**Rattus norvegicus Protein Txndc11 (Txndc11)**

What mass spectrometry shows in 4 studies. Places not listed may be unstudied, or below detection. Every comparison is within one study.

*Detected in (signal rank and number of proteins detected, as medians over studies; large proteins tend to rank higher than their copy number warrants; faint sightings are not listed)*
- prostate  no. 2000 of 3900 (1 study)
- INS-1E cells  no. 5400 of 10000 (1 study)

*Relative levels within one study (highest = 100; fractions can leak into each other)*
- fractions of INS-1E cells: membranes 100, whole 38, nucleus 25

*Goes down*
- thapsigargin 200 nM (16 h) vs untreated, in rat INS-1E insulinoma cells: 2x (n=2)
- thapsigargin 200 nM (24 h) vs untreated, in rat INS-1E insulinoma cells: 2.3x (n=2)
- 3 days of differentiation vs undifferentiated myoblasts, in membrane-enriched fraction of rat L6 myoblast cell line differentiated into myotubes: 1.6x (n=3)
- 7-day myotubes vs undifferentiated myoblasts, in membrane-enriched fraction of rat L6 myoblast cell line differentiated into myotubes: 2.5x (n=3)

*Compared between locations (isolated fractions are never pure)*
- membrane fraction vs total lysate, in Rattus norvegicus INS-1E cells: 2.1x higher (n=3)